# Pyruvate carboxylase (CG1516), Drosophila melanogaster

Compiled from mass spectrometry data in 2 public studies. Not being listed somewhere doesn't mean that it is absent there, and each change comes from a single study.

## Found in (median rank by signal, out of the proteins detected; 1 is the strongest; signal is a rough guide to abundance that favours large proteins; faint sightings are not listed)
- whole body; no. 110 of 3100 (1 study)
- female reproductive tract; no. 120 of 1700 (1 study)
- male accessory gland; no. 630 of 1500 (1 study)